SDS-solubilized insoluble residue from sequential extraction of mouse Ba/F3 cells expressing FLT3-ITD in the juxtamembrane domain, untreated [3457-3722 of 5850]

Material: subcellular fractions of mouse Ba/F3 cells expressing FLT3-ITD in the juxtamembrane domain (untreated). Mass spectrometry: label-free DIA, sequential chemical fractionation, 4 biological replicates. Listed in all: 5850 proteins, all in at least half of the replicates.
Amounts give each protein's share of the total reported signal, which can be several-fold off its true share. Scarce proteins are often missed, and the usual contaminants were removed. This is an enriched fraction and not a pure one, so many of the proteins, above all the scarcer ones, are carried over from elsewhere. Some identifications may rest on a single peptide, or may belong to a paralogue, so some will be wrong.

  Coq8a Atypical kinase COQ8A, mitochondrial [Q60936] — 20 ppm
  Pcmtd2 Protein-L-isoaspartate O-methyltransferase domain-containing protein 2 [Q8BHD8] — 20 ppm
  Aplf Aprataxin and PNK-like factor [Q9D842] — 20 ppm
  Xylt1 Xylosyltransferase 1 [Q811B1] — 20 ppm
  Eif4e2 Eukaryotic translation initiation factor 4E type 2 [Q8BMB3] — 20 ppm
  Atp6ap1 V-type proton ATPase subunit S1 [Q9R1Q9] — 20 ppm
  Rela Transcription factor p65 [Q04207] — 20 ppm
  Atf7 Cyclic AMP-dependent transcription factor ATF-7 [Q8R0S1] — 20 ppm
  Kifc5b — 20 ppm
  Sft2d3 Vesicle transport protein SFT2C [Q9CSV6] — 20 ppm, seen in 3 of 4
  Ppp6c Serine/threonine-protein phosphatase 6 catalytic subunit [Q9CQR6] — 20 ppm
  Padi2 Protein-arginine deiminase type-2 [Q08642] — 20 ppm
  Cdk10 Cyclin-dependent kinase 10 [Q3UMM4] — 20 ppm
  Cox18 Cytochrome c oxidase assembly protein COX18, mitochondrial [Q8VC74] — 20 ppm
  Naxe NAD(P)H-hydrate epimerase [Q8K4Z3] — 20 ppm, seen in 3 of 4
  Hspbp1 Hsp70-binding protein 1 [Q99P31] — 20 ppm
  Med26 Mediator of RNA polymerase II transcription subunit 26 [Q7TN02] — 20 ppm
  Anxa6 Annexin A6 [P14824] — 20 ppm
  Hsbp1 Heat shock factor-binding protein 1 [Q9CQZ1] — 20 ppm
  Chst12 Carbohydrate sulfotransferase 12 [Q99LL3] — 20 ppm, seen in 3 of 4
  Cox17 Cytochrome c oxidase copper chaperone [P56394] — 20 ppm
  Shc1 SHC-transforming protein 1 [P98083] — 20 ppm
  Vac14 Protein VAC14 homolog [Q80WQ2] — 20 ppm
  Foxk1 Forkhead box protein K1 [P42128] — 20 ppm
  Sdhd Succinate dehydrogenase [ubiquinone] cytochrome b small subunit, mitochondrial [Q9CXV1] — 20 ppm
  Pbxip1 Pre-B-cell leukemia transcription factor-interacting protein 1 [Q3TVI8] — 20 ppm
  Mapk3 Mitogen-activated protein kinase 3 [Q63844] — 20 ppm
  Arhgef6 Rho guanine nucleotide exchange factor 6 [Q8K4I3] — 20 ppm
  Zc3h7a — 20 ppm
  Lrp12 Low-density lipoprotein receptor-related protein 12 [Q8BUJ9] — 20 ppm
  Prkra Interferon-inducible double-stranded RNA-dependent protein kinase activator A [Q9WTX2] — 20 ppm
  Idi1 Isopentenyl-diphosphate Delta-isomerase 1 [P58044] — 20 ppm
  Blvrb Flavin reductase (NADPH) [Q923D2] — 20 ppm
  Dtymk Thymidylate kinase [P97930] — 20 ppm
  Cep57 Centrosomal protein of 57 kDa [Q8CEE0] — 20 ppm
  Rnf169 E3 ubiquitin-protein ligase RNF169 [E9Q7F2] — 20 ppm
  Eaf1 ELL-associated factor 1 [Q9D4C5] — 20 ppm
  Znf22 Zinc finger protein 22 [Q9ERU3] — 20 ppm
  Psmg3 Proteasome assembly chaperone 3 [Q9CZH3] — 20 ppm, seen in 3 of 4
  Gemin4 — 20 ppm
  Sdf4 45 kDa calcium-binding protein [Q61112] — 20 ppm, seen in 3 of 4
  Ankfy1 Rabankyrin-5 [Q810B6] — 20 ppm
  Nans N-acetylneuraminate-9-phosphate synthase [Q99J77] — 20 ppm
  Ripor1 Rho family-interacting cell polarization regulator 1 [Q68FE6] — 20 ppm, seen in 3 of 4
  Dhx30 ATP-dependent RNA helicase DHX30 [Q99PU8] — 20 ppm
  Cpd Carboxypeptidase D [O89001] — 20 ppm
  Mcrs1 Microspherule protein 1 [Q99L90] — 20 ppm
  Upf3b — 20 ppm
  Hist2h2be — 20 ppm
  Mlxip MLX-interacting protein [Q2VPU4] — 20 ppm
  Med12 Mediator of RNA polymerase II transcription subunit 12 [A2AGH6] — 20 ppm
  Nudt16 U8 snoRNA-decapping enzyme [Q6P3D0] — 20 ppm
  Pex11b Peroxisomal membrane protein 11B [Q9Z210] — 20 ppm
  Ckap2l Cytoskeleton-associated protein 2-like [Q7TS74] — 20 ppm
  Nufip2 FMR1-interacting protein NUFIP2 [Q5F2E7] — 20 ppm
  Polr3b DNA-directed RNA polymerase III subunit RPC2 [P59470] — 20 ppm
  Mpnd MPN domain-containing protein [Q3TV65] — 20 ppm
  Abhd16a Phosphatidylserine lipase ABHD16A [Q9Z1Q2] — 19 ppm
  Dok3 Docking protein 3 [Q9QZK7] — 19 ppm
  Vta1 Vacuolar protein sorting-associated protein VTA1 homolog [Q9CR26] — 19 ppm
  Prkcd Protein kinase C delta type [P28867] — 19 ppm
  Mlf2 Myeloid leukemia factor 2 [Q99KX1] — 19 ppm, seen in 3 of 4
  Fam76a Protein FAM76A [Q922G2] — 19 ppm, seen in 3 of 4
  Ppme1 Protein phosphatase methylesterase 1 [Q8BVQ5] — 19 ppm
  Pigo GPI ethanolamine phosphate transferase 3, catalytic subunit [Q9JJI6] — 19 ppm
  Ppp3ca Protein phosphatase 3 catalytic subunit alpha [P63328] — 19 ppm
  Sde2 Splicing regulator SDE2 [Q8K1J5] — 19 ppm
  2010005H15Rik — 19 ppm
  Myo1b Unconventional myosin-Ib [P46735] — 19 ppm
  Stat3 Signal transducer and activator of transcription 3 [P42227] — 19 ppm
  Wrnip1 ATPase WRNIP1 [Q91XU0] — 19 ppm
  Ankrd17 Ankyrin repeat domain-containing protein 17 [Q99NH0] — 19 ppm
  Twf1 Twinfilin-1 [Q91YR1] — 19 ppm
  Rasal3 RAS protein activator like-3 [Q8C2K5] — 19 ppm
  Tubgcp4 Gamma-tubulin complex component 4 [Q9D4F8] — 19 ppm
  Gmfb Glia maturation factor beta [Q9CQI3] — 19 ppm, seen in 3 of 4
  Smim26 — 19 ppm
  Dock5 Dedicator of cytokinesis protein 5 [B2RY04] — 19 ppm
  Gatd3a — 19 ppm
  Pex3 Peroxisomal biogenesis factor 3 [Q9QXY9] — 19 ppm
  Cluh Clustered mitochondria protein homolog [Q5SW19] — 19 ppm
  Polr3a — 19 ppm
  Ap3m1 AP-3 complex subunit mu-1 [Q9JKC8] — 19 ppm
  Uqcr11 Cytochrome b-c1 complex subunit 10 [Q9CPX8] — 19 ppm, seen in 3 of 4
  Kmt2b Histone-lysine N-methyltransferase 2B [O08550] — 19 ppm
  Eci2 Enoyl-CoA delta isomerase 2 [Q9WUR2] — 19 ppm
  Trim35 E3 ubiquitin-protein ligase TRIM35 [Q8C006] — 19 ppm
  Alg1 Chitobiosyldiphosphodolichol beta-mannosyltransferase [Q921Q3] — 19 ppm
  Ext2 Exostosin-2 [P70428] — 19 ppm
  Grhpr Glyoxylate reductase/hydroxypyruvate reductase [Q91Z53] — 19 ppm
  Cyfip2 Cytoplasmic FMR1-interacting protein 2 [Q5SQX6] — 19 ppm
  Kdm1b Lysine-specific histone demethylase 1B [Q8CIG3] — 19 ppm
  B4galt5 Beta-1,4-galactosyltransferase 5 [Q9JMK0] — 19 ppm
  Pnisr Arginine/serine-rich protein PNISR [A2AJT4] — 19 ppm
  Icam2 Intercellular adhesion molecule 2 [P35330] — 19 ppm
  Znf319 Zinc finger protein 319 [Q9ERR8] — 19 ppm
  Vbp1 Prefoldin subunit 3 [P61759] — 19 ppm
  Sec24b — 19 ppm
  Cenpm Centromere protein M [Q9CQA0] — 19 ppm
  Swi5 DNA repair protein SWI5 homolog [Q8K3D3] — 19 ppm
  Uba6 Ubiquitin-like modifier-activating enzyme 6 [Q8C7R4] — 19 ppm, seen in 3 of 4
  Gid8 Glucose-induced degradation protein 8 homolog [Q9D7M1] — 19 ppm
  Paxip1 PAX-interacting protein 1 [Q6NZQ4] — 19 ppm
  Odf2 Outer dense fiber protein 2 [A3KGV1] — 19 ppm
  Washc3 WASH complex subunit 3 [Q9CR27] — 19 ppm
  Tmem9b Transmembrane protein 9B [Q9JJR8] — 19 ppm
  Slc7a1 High affinity cationic amino acid transporter 1 [Q09143] — 19 ppm
  Ppp1r12a Protein phosphatase 1 regulatory subunit 12A [Q9DBR7] — 19 ppm
  Sart3 Spliceosome associated factor 3, U4/U6 recycling protein [Q9JLI8] — 19 ppm
  Lmf2 Lipase maturation factor 2 [Q8C3X8] — 19 ppm, seen in 3 of 4
  Cdca3 Cell division cycle-associated protein 3 [Q99M54] — 19 ppm
  Ehd2 EH domain-containing protein 2 [Q8BH64] — 19 ppm
  Hsd17b11 Estradiol 17-beta-dehydrogenase 11 [Q9EQ06] — 19 ppm
  Bend3 BEN domain-containing protein 3 [Q6PAL0] — 19 ppm
  Zhx1 Zinc fingers and homeoboxes protein 1 [P70121] — 19 ppm
  F10 Coagulation factor X [O88947] — 19 ppm
  Eif1ax Eukaryotic translation initiation factor 1A, X-chromosomal [Q8BMJ3] — 19 ppm
  Prps2 Ribose-phosphate pyrophosphokinase 2 [Q9CS42] — 19 ppm
  Birc6 Dual E2 ubiquitin-conjugating enzyme/E3 ubiquitin-protein ligase BIRC6 [O88738] — 19 ppm
  Kat2a Histone acetyltransferase KAT2A [Q9JHD2] — 19 ppm
  Ccdc93 Coiled-coil domain-containing protein 93 [Q7TQK5] — 19 ppm
  Cltb Clathrin light chain B [Q6IRU5] — 19 ppm
  Dhx34 Probable ATP-dependent RNA helicase DHX34 [Q9DBV3] — 19 ppm
  Rcc1l RCC1-like G exchanging factor-like protein [Q9CYF5] — 19 ppm
  Zbtb11 Zinc finger and BTB domain-containing protein 11 [G5E8B9] — 19 ppm
  Pet117 Protein PET117 homolog, mitochondrial [P0DJF2] — 19 ppm
  Sipa1 Signal-induced proliferation-associated protein 1 [P46062] — 19 ppm
  Riok3 Serine/threonine-protein kinase RIO3 [Q9DBU3] — 19 ppm
  Mat2b Methionine adenosyltransferase 2 subunit beta [Q99LB6] — 19 ppm
  Echdc1 Ethylmalonyl-CoA decarboxylase [Q9D9V3] — 19 ppm
  Isoc1 Isochorismatase domain-containing protein 1 [Q91V64] — 19 ppm
  Mlh1 DNA mismatch repair protein Mlh1 [Q9JK91] — 19 ppm
  Rce1 CAAX prenyl protease 2 [P57791] — 19 ppm
  Pdxdc1 Pyridoxal-dependent decarboxylase domain-containing protein 1 [Q99K01] — 19 ppm
  Ubfd1 Ubiquitin domain-containing protein UBFD1 [Q78JW9] — 19 ppm
  Gtse1 G2 and S phase-expressed protein 1 [Q8R080] — 19 ppm
  Rnf213 E3 ubiquitin-protein ligase RNF213 [E9Q555] — 19 ppm
  Mvb12a Multivesicular body subunit 12A [Q78HU3] — 19 ppm
  Icmt Protein-S-isoprenylcysteine O-methyltransferase [Q9EQK7] — 19 ppm
  Ssu72 RNA polymerase II subunit A C-terminal domain phosphatase SSU72 [Q9CY97] — 18 ppm
  Ccnh Cyclin-H [Q61458] — 18 ppm
  Nabp2 SOSS complex subunit B1 [Q8R2Y9] — 18 ppm
  Drg2 Developmentally-regulated GTP-binding protein 2 [Q9QXB9] — 18 ppm
  Ppat Amidophosphoribosyltransferase [Q8CIH9] — 18 ppm, seen in 3 of 4
  Cep83 Centrosomal protein of 83 kDa [Q9D5R3] — 18 ppm
  Zbtb21 — 18 ppm
  Arhgap10 Rho GTPase-activating protein 10 [Q6Y5D8] — 18 ppm
  Micall2 MICAL-like protein 2 [Q3TN34] — 18 ppm
  Gba2 Non-lysosomal glucosylceramidase [Q69ZF3] — 18 ppm
  Ttc1 Tetratricopeptide repeat protein 1 [Q91Z38] — 18 ppm
  Acbd4 — 18 ppm
  Actr6 Actin-related protein 6 [Q9D864] — 18 ppm
  Ikbip Inhibitor of nuclear factor kappa-B kinase-interacting protein [Q9DBZ1] — 18 ppm
  Ankrd11 Ankyrin repeat domain-containing protein 11 [E9Q4F7] — 18 ppm
  Cul2 Cullin-2 [Q9D4H8] — 18 ppm
  Ubl4a Ubiquitin-like protein 4A [P21126] — 18 ppm
  Cog5 Conserved oligomeric Golgi complex subunit 5 [Q8C0L8] — 18 ppm
  Hdac6 Protein deacetylase HDAC6 [Q9Z2V5] — 18 ppm, seen in 3 of 4
  Epc2 Enhancer of polycomb homolog 2 [Q8C0I4] — 18 ppm
  Cfdp1 Craniofacial development protein 1 [O88271] — 18 ppm
  Phf20 PHD finger protein 20 [Q8BLG0] — 18 ppm
  Dipk2a Divergent protein kinase domain 2A [Q3USZ8] — 18 ppm
  Haus1 HAUS augmin-like complex subunit 1 [Q8BHX1] — 18 ppm
  Scmh1 Polycomb protein SCMH1 [Q8K214] — 18 ppm
  Etfdh Electron transfer flavoprotein-ubiquinone oxidoreductase, mitochondrial [Q921G7] — 18 ppm, seen in 3 of 4
  Arhgap26 Rho GTPase-activating protein 26 [Q6ZQ82] — 18 ppm
  Elf2 ETS-related transcription factor Elf-2 [Q9JHC9] — 18 ppm
  D11Wsu47e — 18 ppm
  Sec23ip SEC23-interacting protein [Q6NZC7] — 18 ppm
  Ccdc61 Centrosomal protein CCDC61 [Q3UJV1] — 18 ppm
  Slain2 SLAIN motif-containing protein 2 [Q8CI08] — 18 ppm, seen in 3 of 4
  Usp16 Ubiquitin carboxyl-terminal hydrolase 16 [Q99LG0] — 18 ppm
  Exd2 Exonuclease 3'-5' domain-containing protein 2 [Q8VEG4] — 18 ppm
  Tex264 Testis-expressed protein 264 homolog [E9Q137] — 18 ppm
  Slbp Histone RNA hairpin-binding protein [P97440] — 18 ppm
  Zbtb45 Zinc finger and BTB domain-containing protein 45 [Q52KG4] — 18 ppm
  Pomp Proteasome maturation protein [Q9CQT5] — 18 ppm, seen in 3 of 4
  Coro1b Coronin-1B [Q9WUM3] — 18 ppm
  Retsat All-trans-retinol 13,14-reductase [Q64FW2] — 18 ppm
  Sp100 Nuclear autoantigen Sp-100 [O35892] — 18 ppm
  Cpne3 Copine-3 [Q8BT60] — 18 ppm
  Riok1 Serine/threonine-protein kinase RIO1 [Q922Q2] — 18 ppm, seen in 3 of 4
  Znf318 Zinc finger protein 318 [Q99PP2] — 18 ppm
  Zgrf1 5'-3' DNA helicase ZGRF1 [Q0VGT4] — 18 ppm, seen in 2 of 4
  Slc35c1 GDP-fucose transporter 1 [Q8BLX4] — 18 ppm, seen in 3 of 4
  Nde1 Nuclear distribution protein nudE homolog 1 [Q9CZA6] — 18 ppm
  Surf1 Surfeit locus protein 1 [P09925] — 18 ppm
  Apobr Apolipoprotein B receptor [Q8VBT6] — 18 ppm
  Ube2z Ubiquitin-conjugating enzyme E2 Z [Q3UE37] — 18 ppm
  Nagpa N-acetylglucosamine-1-phosphodiester alpha-N-acetylglucosaminidase [Q8BJ48] — 18 ppm
  Casp8ap2 CASP8-associated protein 2 [Q9WUF3] — 18 ppm
  Aff3 AF4/FMR2 family member 3 [P51827] — 18 ppm
  Mfn2 Mitofusin-2 [Q80U63] — 18 ppm
  Smad4 Mothers against decapentaplegic homolog 4 [P97471] — 18 ppm
  Mpc2 Mitochondrial pyruvate carrier 2 [Q9D023] — 18 ppm
  Dglucy D-glutamate cyclase, mitochondrial [Q8BH86] — 18 ppm
  Nktr NK-tumor recognition protein [P30415] — 18 ppm
  Gipc1 PDZ domain-containing protein GIPC1 [Q9Z0G0] — 18 ppm, seen in 3 of 4
  Brip1 Fanconi anemia group J protein homolog [Q5SXJ3] — 18 ppm, seen in 3 of 4
  Epc1 Enhancer of polycomb homolog 1 [Q8C9X6] — 18 ppm
  Eif1ad Probable RNA-binding protein EIF1AD [Q3THJ3] — 18 ppm
  Rps6ka5 Ribosomal protein S6 kinase alpha-5 [Q8C050] — 18 ppm
  Ccs Copper chaperone for superoxide dismutase [Q9WU84] — 18 ppm
  Rps6ka1 Ribosomal protein S6 kinase alpha-1 [P18653] — 18 ppm
  Necap2 Adaptin ear-binding coat-associated protein 2 [Q9D1J1] — 18 ppm
  Dcp2 m7GpppN-mRNA hydrolase [Q9CYC6] — 18 ppm
  Pklr Pyruvate kinase PKLR [P53657] — 18 ppm
  Lrrc57 Leucine-rich repeat-containing protein 57 [Q9D1G5] — 18 ppm
  Otud4 OTU domain-containing protein 4 [B2RRE7] — 18 ppm
  Fam3a Protein FAM3A [Q9D8T0] — 18 ppm
  Comt Catechol O-methyltransferase [O88587] — 18 ppm
  Gsk3b Glycogen synthase kinase-3 beta [Q9WV60] — 18 ppm
  Mmgt2 Membrane magnesium transporter 2 [Q8R3L0] — 18 ppm
  Pitpnb Phosphatidylinositol transfer protein beta isoform [P53811] — 18 ppm
  Atp13a2 Polyamine-transporting ATPase 13A2 [Q9CTG6] — 18 ppm, seen in 2 of 4
  Hip1r Huntingtin-interacting protein 1-related protein [Q9JKY5] — 18 ppm
  Selenbp1 Methanethiol oxidase [P17563] — 18 ppm, seen in 3 of 4
  Nfe2 Transcription factor NF-E2 45 kDa subunit [Q07279] — 18 ppm
  Uck2 Uridine-cytidine kinase 2 [Q99PM9] — 17 ppm
  Psme2 Proteasome activator complex subunit 2 [P97372] — 17 ppm
  Sec23a Protein transport protein Sec23A [Q01405] — 17 ppm
  Rab5if GEL complex subunit OPTI [Q9CQT9] — 17 ppm, seen in 3 of 4
  Ice2 Little elongation complex subunit 2 [Q3UZ18] — 17 ppm
  Aurkaip1 Small ribosomal subunit protein mS38 [Q9DCJ7] — 17 ppm
  Inppl1 Phosphatidylinositol 3,4,5-trisphosphate 5-phosphatase 2 [Q6P549] — 17 ppm, seen in 3 of 4
  Ampd2 AMP deaminase 2 [Q9DBT5] — 17 ppm
  Bmi1 Polycomb complex protein BMI-1 [P25916] — 17 ppm
  Shoc2 Leucine-rich repeat protein SHOC-2 [O88520] — 17 ppm
  Mvd Diphosphomevalonate decarboxylase [Q99JF5] — 17 ppm, seen in 2 of 4
  Bcat2 Branched-chain-amino-acid aminotransferase, mitochondrial [O35855] — 17 ppm
  Commd8 COMM domain-containing protein 8 [Q9CZG3] — 17 ppm
  Znf771 Zinc finger protein 771 [Q8BJ90] — 17 ppm
  Hdhd5 Haloacid dehalogenase-like hydrolase domain-containing 5 [Q91WM2] — 17 ppm
  Epb41l2 Band 4.1-like protein 2 [O70318] — 17 ppm
  Gtf2h3 General transcription factor IIH subunit 3 [Q8VD76] — 17 ppm
  Cnpy3 Protein canopy homolog 3 [Q9DAU1] — 17 ppm
  Agfg1 Arf-GAP domain and FG repeat-containing protein 1 [Q8K2K6] — 17 ppm
  Cog1 Conserved oligomeric Golgi complex subunit 1 [Q9Z160] — 17 ppm
  Tm9sf1 Transmembrane 9 superfamily member 1 [Q9DBU0] — 17 ppm
  Pgghg Protein-glucosylgalactosylhydroxylysine glucosidase [Q8BP56] — 17 ppm
  Zc3h10 Zinc finger CCCH domain-containing protein 10 [Q8R205] — 17 ppm
  Sssca1 — 17 ppm
  Aak1 AP2-associated protein kinase 1 [Q3UHJ0] — 17 ppm, seen in 3 of 4
  Irf2bpl Probable E3 ubiquitin-protein ligase IRF2BPL [Q8K3X4] — 17 ppm
  Pld3 5'-3' exonuclease PLD3 [O35405] — 17 ppm
  Rpp14 Ribonuclease P protein subunit p14 [Q9CQH8] — 17 ppm
  Foxk2 Forkhead box protein K2 [Q3UCQ1] — 17 ppm
  Dock11 Dedicator of cytokinesis protein 11 [A2AF47] — 17 ppm
  Mad2l1bp MAD2L1-binding protein [Q9DCX1] — 17 ppm
  Arhgef7 Rho guanine nucleotide exchange factor 7 [Q9ES28] — 17 ppm
  Dnpep Aspartyl aminopeptidase [Q9Z2W0] — 17 ppm
  Skap2 Src kinase-associated phosphoprotein 2 [Q3UND0] — 17 ppm
  Nck1 SH2/SH3 adapter protein Nck1 [Q99M51] — 17 ppm, seen in 3 of 4
  Rnaseh2a Ribonuclease H2 subunit A [Q9CWY8] — 17 ppm
  Patl1 Protein PAT1 homolog 1 [Q3TC46] — 17 ppm
  Twf2 Twinfilin-2 [Q9Z0P5] — 17 ppm, seen in 3 of 4
  Pik3r4 Phosphoinositide 3-kinase regulatory subunit 4 [Q8VD65] — 17 ppm
  Pdp2 [Pyruvate dehydrogenase [acetyl-transferring]]-phosphatase 2, mitochondrial [Q504M2] — 17 ppm
  Tusc3 Dolichyl-diphosphooligosaccharide--protein glycosyltransferase subunit TUSC3 [Q8BTV1] — 17 ppm
  Prcc — 17 ppm, seen in 3 of 4
  Aifm2 Ferroptosis suppressor protein 1 [Q8BUE4] — 17 ppm
  Cacul1 CDK2-associated and cullin domain-containing protein 1 [Q8R0X2] — 17 ppm, seen in 2 of 4
  Myd88 Myeloid differentiation primary response protein MyD88 [P22366] — 17 ppm
  Actr1b Beta-centractin [Q8R5C5] — 17 ppm
  Ciao2a Cytosolic iron-sulfur assembly component 2A [Q9DCL2] — 17 ppm
  Gpx4 Phospholipid hydroperoxide glutathione peroxidase GPX4 [O70325] — 17 ppm